## Vitis vinifera VIT_17s0000g06450, ribulose-phosphate 3-epimerase

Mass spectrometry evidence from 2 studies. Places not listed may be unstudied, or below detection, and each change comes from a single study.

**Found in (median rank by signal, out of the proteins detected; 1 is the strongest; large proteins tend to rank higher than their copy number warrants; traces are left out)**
leaf	rank 110 of 2900 (1 study)
leaf (Vitis vinifera with Grapevine red blotch virus)	rank 120 of 3000 (1 study)
young leaf	rank 160 of 2400 (1 study)
young leaf (Vitis vinifera with Grapevine red blotch virus)	rank 200 of 2400 (1 study)
berry mesocarp	rank 260 of 1400 (1 study)
leaf petiole (Vitis vinifera with Grapevine red blotch virus)	rank 1100 of 4000 (1 study)
leaf petiole	rank 1100 of 3900 (1 study)

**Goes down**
berry mesocarp of Niagara Rosada grapevine | veraison vs pre-veraison | 2.9-fold (n=3)
berry mesocarp of Niagara Rosada grapevine | post-veraison vs pre-veraison | 5-fold (n=3)
berry mesocarp of Niagara Rosada grapevine | post-veraison vs veraison | 1.7-fold (n=3)